Title: CHLRE_12g541600v5, Ysc84 actin-binding domain-containing protein, Chlamydomonas reinhardtii

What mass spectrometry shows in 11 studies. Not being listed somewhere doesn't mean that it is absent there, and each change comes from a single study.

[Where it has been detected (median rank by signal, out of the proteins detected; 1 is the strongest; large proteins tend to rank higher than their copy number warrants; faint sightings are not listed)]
• cultured cells; no. 1500 of 3200 (10 studies, middle half 1300 to 1700)

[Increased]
• very low CO2 (24 h) vs high CO2, in wild type — Chlamydomonas reinhardtii CC-4349 cells grown photoautotrophically — 1.9x (n=6)

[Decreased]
• high light for 24 h vs normal light — Chlamydomonas reinhardtii cells grown photoautotrophically in TP medium (strains CC-124, CC-125 and CC-4375 IFT46::YFP) — 1.7x (n=12)